== gpt, alanine transaminase in Xenopus tropicalis ==

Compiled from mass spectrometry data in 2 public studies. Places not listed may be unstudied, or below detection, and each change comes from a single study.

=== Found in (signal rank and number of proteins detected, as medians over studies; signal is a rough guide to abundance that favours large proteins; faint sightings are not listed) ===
toe tip with claw; #200 of 2100 (1 study)
toe tip; #270 of 2300 (1 study)
back skin; #260 of 2100 (1 study)
stratum corneum; #150 of 290 (1 study)